SAUSA300_1334 Putative membrane protein in Staphylococcus aureus

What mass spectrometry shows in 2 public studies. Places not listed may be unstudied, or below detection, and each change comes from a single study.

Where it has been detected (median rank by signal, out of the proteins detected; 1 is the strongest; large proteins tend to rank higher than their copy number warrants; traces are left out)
• cultured cells — rank 1000 of 1600 (2 studies, 810 to 1300)

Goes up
• secreted proteins from Staphylococcus aureus USA300 LAC cultures grown in TSB; 6 h vs 3 h of growth: 2.9-fold (n=4)

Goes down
• cells of Staphylococcus aureus USA300 LAC grown in TSB; 16 h vs 3 h of growth: 2.3-fold (n=4)
• Staphylococcus aureus USA300 JE2 cultures in BHI broth; cefazolin (16 µg/mL) vs untreated: 4.4-fold (n=3)